EFHD1 EF-hand domain family member D1 in Sus scrofa

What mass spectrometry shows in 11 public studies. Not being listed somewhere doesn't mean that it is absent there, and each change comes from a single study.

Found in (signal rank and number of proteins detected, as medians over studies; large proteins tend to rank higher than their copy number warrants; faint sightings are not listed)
distal colon  no. 210 of 3200 (1 study)
proximal colon  no. 300 of 3500 (1 study)
blood plasma  no. 400 of 1000 (1 study)
glomerulus  no. 470 of 1400 (1 study)
jejunum  no. 820 of 3500 (1 study)
left atrium  no. 1200 of 5200 (1 study)
right atrium  no. 1200 of 5200 (1 study)
right ventricle  no. 1300 of 5000 (1 study)
cecum  no. 1100 of 3500 (1 study)
pancreatic ductal organoids  no. 1800 of 8300 (1 study)
heart  no. 990 of 2400 (1 study)
heart left ventricle  no. 1300 of 3500 (1 study)
left ventricle  no. 1700 of 5000 (1 study)
artery  no. 1100 of 2100 (1 study)
pancreas  no. 2100 of 6900 (1 study)
endometrium  no. 2000 of 5100 (1 study)
stomach pylorus  no. 1900 of 3000 (1 study)
longissimus dorsi muscle  no. 3500 of 5100 (1 study)

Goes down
longissimus dorsi muscle of small-body Lijiang pigs; 6 months vs 0 months old, small-body Lijiang pigs: 1.6-fold (n=3)